Oryza sativa Electron transfer flavoprotein subunit alpha, mitochondrial (ETFA)

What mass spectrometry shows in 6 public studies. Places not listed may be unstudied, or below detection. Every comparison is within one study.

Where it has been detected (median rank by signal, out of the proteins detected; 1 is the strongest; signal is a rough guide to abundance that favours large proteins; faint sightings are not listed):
  leaf (Oryza sativa with Magnaporthe oryzae) [rank 380 of 2300 (1 study)]
  anther [rank 730 of 1700 (1 study)]
  seed [rank 1700 of 6000 (1 study)]
  seedling [rank 1500 of 4200 (1 study)]
  leaf [rank 2200 of 7700 (4 studies, 910 to 4500)]